== I79_008533 – Pumilio domain-containing protein C14orf21-like, Cricetulus griseus [G3HDC9] ==

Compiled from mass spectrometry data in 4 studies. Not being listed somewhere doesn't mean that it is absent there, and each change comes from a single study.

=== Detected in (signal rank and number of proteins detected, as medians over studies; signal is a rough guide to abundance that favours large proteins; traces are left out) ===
- CHO-K1GS cells [rank 1600 of 4700 (1 study)]
- CHO-K1 cells [rank 1800 of 4400 (3 studies, 1300 to 2400)]
- V79 cells [rank 1500 of 2200 (1 study)]